Title: Tripartite motif-containing protein 16 (TRIM16), Homo sapiens (entries 1 to 206 of 413)

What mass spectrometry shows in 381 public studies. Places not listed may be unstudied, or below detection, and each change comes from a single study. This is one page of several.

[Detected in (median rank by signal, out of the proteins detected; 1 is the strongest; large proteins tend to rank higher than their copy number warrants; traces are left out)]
* EOL-1 cells: #240 of 5900 (1 study)
* bronchial epithelial cells (Homo sapiens with Severe acute respiratory syndrome-related coronavirus): #300 of 5400 (1 study)
* luminal progenitor cells: #320 of 5800 (1 study)
* bronchial epithelial cells (Homo sapiens with Severe acute respiratory syndrome coronavirus 2): #310 of 5400 (1 study)
* organotypic epidermis: #510 of 6700 (1 study)
* MUTZ-3 cells: #410 of 4200 (1 study)
* cultured breast cell line: #610 of 6900 (1 study)
* HCCLM3 cells: #630 of 5800 (1 study)
* A549 cells (Homo sapiens with Simian adenovirus Y25 with Severe acute respiratory syndrome coronavirus 2): #720 of 6400 (1 study)
* skin organoid epidermis: #760 of 7100 (1 study)
* urothelial cells (Homo sapiens with BK polyomavirus): #790 of 7500 (1 study)
* urothelial tumor cells: #560 of 3700 (1 study)
* urothelial cells: #820 of 7500 (1 study)
* bronchial epithelial cells: #570 of 3600 (2 studies, 440 to 700)
* OECM-1 cells: #780 of 6700 (1 study)
* A549 cells (Homo sapiens with Influenza B virus): #700 of 5300 (1 study)
* OCI-AML5 cells: #740 of 5900 (1 study)
* urothelial tumoroids: #600 of 3800 (1 study)
* OE19 cells: #600 of 3200 (1 study)
* OE33 cells: #800 of 5500 (1 study)
* A-498 cells: #930 of 7400 (1 study)
* Panc 10.05 cells: #830 of 5500 (1 study)
* BT-20 cells: #880 of 6000 (2 studies)
* SW1990 cells: #970 of 7000 (1 study)
* esophagus: #720 of 3400 (5 studies, 440 to 2200)
* SW1463 cells: #1100 of 8600 (1 study)
* mammary epithelial and breast cancer cell lines: #810 of 4300 (1 study)
* LM2 cells: #1100 of 7400 (1 study)
* HFFF-TERT fibroblasts (Homo sapiens with human cytomegalovirus): #1000 of 5800 (1 study)
* MOLM-13 cells: #1200 of 7600 (2 studies, 770 to 1700)
* ocular surface: #560 of 1600 (1 study)
* A549 cells (Homo sapiens with Influenza A virus): #1200 of 7100 (4 studies, 760 to 2200)
* fibroblasts (Homo sapiens with human cytomegalovirus): #1200 of 6600 (1 study)
* endothelial cells: #950 of 4300 (1 study)
* tear fluid: #750 of 2700 (6 studies, 400 to 1100)
* U251 cells: #1200 of 6600 (2 studies, 190 to 2200)
* placenta barrier model: #1200 of 7000 (1 study)
* A549 cells: #1200 of 6300 (26 studies, middle half 700 to 1500)
* A549 cells (Homo sapiens with Human adenovirus C serotype 5): #1100 of 5600 (1 study)
* JSQ-3 cells: #860 of 3300 (1 study)
* low-grade serous ovarian carcinoma cell lines: #1100 of 5500 (1 study)
* A549 cells (Homo sapiens with Severe acute respiratory syndrome coronavirus 2): #1000 of 4500 (3 studies, 690 to 1800)
* sputum: #680 of 1800 (1 study)
* A549-ACE2 cells (Homo sapiens with Severe acute respiratory syndrome coronavirus 2): #1200 of 5200 (3 studies, 720 to 2900)
* SCC61 cells: #950 of 3300 (1 study)
* intestinal epithelial cell monolayers: #1200 of 5500 (1 study)
* A549-ACE2 cells: #1200 of 5100 (3 studies, 720 to 3000)
* A549-ACE2 cells (Homo sapiens with Severe acute respiratory syndrome-related coronavirus): #1200 of 4800 (1 study)
* SQ20B cells: #980 of 3200 (1 study)
* anterior lens capsule: #1300 of 5500 (1 study)
* LS180 cells: #1800 of 11000 (1 study)
* internal thoracic artery endothelial cells: #980 of 3000 (1 study)
* H292 cells: #740 of 1700 (1 study)
* pericytes: #1500 of 6500 (1 study)
* KGN cells: #1200 of 4100 (3 studies, 1100 to 1400)
* epidermis of skin equivalent: #1100 of 3700 (1 study)
* NT2-D1 cells: #1300 of 4800 (1 study)
* EGI-1 cells: #1400 of 5800 (1 study)
* A549-hACE2 cells (Homo sapiens with Severe acute respiratory syndrome coronavirus 2): #1600 of 6700 (1 study)
* HFFF-TERT fibroblasts: #1600 of 6900 (2 studies, 1500 to 1700)
* pericytes (Homo sapiens with Human immunodeficiency virus 1 with Severe acute respiratory syndrome coronavirus 2): #1600 of 6500 (1 study)
* Hs 578T cells: #1400 of 5600 (2 studies, 630 to 2300)
* MO3.13 cells: #990 of 2600 (2 studies, 930 to 1000)
* pericytes (Homo sapiens with Severe acute respiratory syndrome coronavirus 2): #1600 of 6500 (1 study)
* A549-hACE2 cells: #1700 of 6700 (1 study)
* nasal secretions: #760 of 1400 (1 study)
* LM3 cells: #1500 of 5300 (1 study)
* SCaBER cells: #1500 of 5400 (1 study)
* esophageal epithelium: #1000 of 2500 (1 study)
* enteroids: #1700 of 6300 (1 study)
* RCC4 cells: #1700 of 6300 (1 study)
* HaCaT cells: #1600 of 5800 (5 studies, 990 to 1900)
* MCF7 and T47D cells: #1900 of 7400 (1 study)
* HaCaT cells (Homo sapiens with Human alphaherpesvirus 1): #1600 of 5800 (1 study)
* 1BR3-hTERT cells: #1900 of 7400 (1 study)
* HFFF-TERT fibroblasts (Homo sapiens with Vaccinia virus): #1900 of 6900 (2 studies, 1700 to 2000)
* AGS cells: #1700 of 5300 (3 studies, 940 to 2400)
* SNU-387 cells: #1900 of 6300 (2 studies, 1700 to 2100)
* LS174T cells: #1800 of 6000 (1 study)
* MAST109 cells: #2200 of 8700 (1 study)
* intestinal organoid monolayers (Homo sapiens with microbial community): #1900 of 6300 (1 study)
* NCI-H292 cells: #1100 of 2000 (1 study)
* head and neck squamous cell carcinoma tumor: #2400 of 9200 (1 study)
* podocytes: #1300 of 2700 (2 studies, 970 to 1600)
* PL45 cells: #1200 of 2500 (1 study)
* HPDE cells: #1300 of 2500 (1 study)
* DLD-1 cells: #2000 of 6600 (5 studies, 1300 to 2800)
* glioma stem cells: #2100 of 7000 (3 studies, 1500 to 3400)
* SU.86.86 cells: #2300 of 7900 (1 study)
* epidermis: #1100 of 1900 (1 study)
* low-grade serous ovarian cancer cells: #1500 of 3400 (1 study)
* Calu-3 cells (Homo sapiens with Severe acute respiratory syndrome coronavirus 2): #2200 of 7400 (4 studies, 1800 to 4900)
* myoblasts: #1500 of 3400 (1 study)
* glioblastoma cells: #2400 of 8700 (2 studies, 1700 to 3100)
* stratum corneum: #1500 of 3500 (1 study)
* HCC1937 cells: #1700 of 4100 (1 study)
* PL-21 cells: #2000 of 5700 (1 study)
* valve interstitial cells: #2300 of 7600 (1 study)
* SUM159PT cells: #2000 of 6000 (4 studies, 1200 to 2200)
* fibroblasts (Homo sapiens with Murine respirovirus): #2300 of 7300 (1 study)
* GAMG cells: #2200 of 7000 (2 studies, 2000 to 2500)
* VM-Cub-1 cells: #1300 of 2400 (1 study)
* MDA-MB-468 cells: #2200 of 6700 (3 studies, 1900 to 2200)
* SW480 cells: #2400 of 7900 (5 studies, 1800 to 4500)
* colorectal cancer organoids: #2200 of 6300 (2 studies, 1400 to 2900)
* SNU-C5 cells (Homo sapiens with Escherichia coli): #2600 of 9100 (1 study)
* MCF10A cells: #2300 of 6800 (6 studies, 1100 to 3400)
* BJ-5ta cells: #2200 of 6400 (1 study)
* HBEC3-KT cells: #1900 of 4600 (1 study)
* HPAC cells: #2200 of 6100 (1 study)
* Mast97 cells: #2600 of 8700 (1 study)
* myoblasts (Homo sapiens with Zika virus): #1600 of 3300 (1 study)
* NCH82 cells: #1400 of 2600 (1 study)
* SNU-C5 cells: #2500 of 8000 (1 study)
* kidney tubular epithelial cells: #2700 of 9200 (1 study)
* mesenchymal stem cells: #2400 of 6900 (2 studies, 2000 to 2700)
* LS1034 cells: #2600 of 7900 (1 study)
* Capan-2 cells: #1800 of 3700 (2 studies, 1500 to 2000)
* dermal microvascular endothelial cells: #2400 of 6500 (1 study)
* lentoid bodies: #2800 of 8700 (1 study)
* cardiac endothelial cells: #2800 of 8400 (1 study)
* DU145 cells: #2400 of 6200 (2 studies, 2300 to 2500)
* pancreatic cancer cell lines: #1800 of 3500 (1 study)
* MRC-5 cells: #1800 of 3500 (1 study)
* jejunal enteroids: #2500 of 6700 (1 study)
* cervical squamous cell carcinoma cells: #2400 of 6300 (1 study)
* renal proximal tubular epithelial cells: #2700 of 7500 (1 study)
* colon organoids: #2100 of 4800 (2 studies, 790 to 3500)
* SCC13 cells: #2100 of 4400 (1 study)
* gingival crevicular fluid (Homo sapiens with microbial community): #1600 of 2500 (1 study)
* cancer cell lines: #2600 of 6600 (1 study)
* iPSC-derived myoblasts: #2400 of 5700 (1 study)
* SK-BR-3 cells: #2400 of 5700 (2 studies, 2300 to 2500)
* MCF-7 cells: #2500 of 6100 (22 studies, middle half 1900 to 3100)
* bone marrow mesenchymal stem cells: #2700 of 7100 (1 study)
* H441 cells: #2800 of 7700 (2 studies, 2200 to 3500)
* renal proximal tubular epithelial cells (Homo sapiens with BK polyomavirus): #2800 of 7500 (1 study)
* iPSC-derived astrocytes: #2700 of 6900 (2 studies, 2600 to 2800)
* limbal epithelial stem cells: #2100 of 4100 (1 study)
* endothelial colony forming cells: #3000 of 8300 (1 study)
* lung: #3100 of 8800 (1 study)
* A431 cells: #3000 of 8000 (2 studies, 2600 to 3300)
* dermal lymphatic endothelial cells: #2300 of 4600 (1 study)
* iPSC-derived astrocytes (Homo sapiens with JC polyomavirus): #2900 of 7600 (1 study)
* HSMM-C3 cells: #2100 of 4100 (1 study)
* H4 cells: #2400 of 5100 (1 study)
* NB1 cells: #3100 of 8300 (2 studies, 2200 to 4000)
* umbilical vein endothelial cells: #2600 of 5900 (3 studies, 2000 to 2800)
* blood outgrowth endothelial cells: #3100 of 8300 (1 study)
* NCI-H2030 cells: #2600 of 5600 (2 studies, 2000 to 3200)
* HPNE cells: #2400 of 4900 (1 study)
* NCI-H1975 cells: #3100 of 7900 (1 study)
* placental villi (Homo sapiens with Zika virus): #2000 of 3200 (1 study)
* osteosarcoma cells: #2900 of 7100 (1 study)
* placental villi: #2000 of 3200 (1 study)
* hTERT RPE-1 cells: #3000 of 7100 (3 studies, 2300 to 4800)
* oral squamous cell carcinoma: #2400 of 4600 (1 study)
* bone marrow stromal stem cells: #2200 of 3700 (1 study)
* MDA-MB-231 cells: #2900 of 6300 (14 studies, middle half 1800 to 3400)
* neuroepithelial stem cells: #2100 of 3200 (1 study)
* trophoblast stem cells: #2400 of 4400 (1 study)
* HFFF-TERT fibroblasts (Homo sapiens with Human betaherpesvirus 5): #3000 of 7000 (2 studies, 2600 to 3500)
* brain microvascular endothelial cells: #2600 of 5100 (4 studies, 2300 to 4000)
* SaOS-2 cells: #3100 of 7000 (1 study)
* CD4+ CAR-T cells: #2600 of 5100 (1 study)
* Caco-2 cells (Homo sapiens with Severe acute respiratory syndrome coronavirus 2): #2600 of 4900 (2 studies, 2200 to 3000)
* MV4-11 cells: #3000 of 6700 (5 studies, 1500 to 4300)
* gastric cancer cell lines: #3200 of 7500 (1 study)
* olfactory neuroepithelial cells: #2000 of 2900 (1 study)
* AC16 cells: #3000 of 6500 (2 studies, 1800 to 4100)
* cancer-associated fibroblasts: #3000 of 6400 (1 study)
* H4 neuroglioma cells: #2200 of 3500 (1 study)
* choroid plexus organoids: #3000 of 6300 (1 study)
* MDA-MB-231-LM2 cells: #2800 of 5600 (1 study)
* MDA-MB-415 cells: #2400 of 4000 (1 study)
* CaOV3 cells: #2800 of 5000 (1 study)
* U-937 cells: #2700 of 4800 (2 studies, 2100 to 3300)
* coronary artery endothelial cells: #2700 of 4800 (1 study)
* differentiated neurons: #2200 of 3200 (1 study)
* HPAF-II cells: #2400 of 3800 (2 studies, 1800 to 3100)
* GP2d cells: #3200 of 6700 (1 study)
* colon cancer cells: #3100 of 6100 (1 study)
* skin fibroblasts: #2700 of 4500 (3 studies, 1800 to 2800)
* fibroblasts: #3400 of 7300 (3 studies, 2200 to 5100)
* RERF-LC-KJ cells: #2300 of 3300 (1 study)
* foreskin fibroblasts: #3400 of 7200 (1 study)
* prostate cancer organoids: #3400 of 7100 (1 study)
* HT-1080 cells: #3700 of 8200 (3 studies, 2400 to 5500)
* GSC456 glioblastoma stem cells: #3400 of 7000 (1 study)
* HCT116 cells: #3300 of 6700 (7 studies, 2900 to 4600)
* IMR-90 cells: #3500 of 7500 (1 study)
* skin: #2900 of 5000 (2 studies, 2600 to 3100)
* UM-UC-3 cells: #2900 of 5200 (1 study)
* Huh7 cells: #3800 of 8600 (2 studies, 3100 to 4500)
* LX-2 cells: #3500 of 7300 (2 studies, 2500 to 4600)
* PANC-1 cells: #3700 of 7800 (3 studies, 2000 to 5500)
* HUVEC: #3400 of 6500 (5 studies, 1400 to 4900)
* BT-474 cells: #3200 of 5800 (4 studies, 2800 to 3600)
* ovarian clear cell carcinoma cells: #3300 of 6100 (1 study)
* dermal fibroblasts: #3200 of 5900 (5 studies, 2000 to 3800)
* PC-3 cells: #3200 of 5900 (2 studies, 540 to 6000)
* mesangial cells: #3500 of 6800 (1 study)
* Ishikawa cells: #2700 of 3900 (1 study)
* SKOV3-IP1 cells: #3400 of 6300 (1 study)
* PSN1 cells: #4100 of 8900 (1 study)
* OCI-AML2 cells: #3100 of 5200 (2 studies, 2400 to 3900)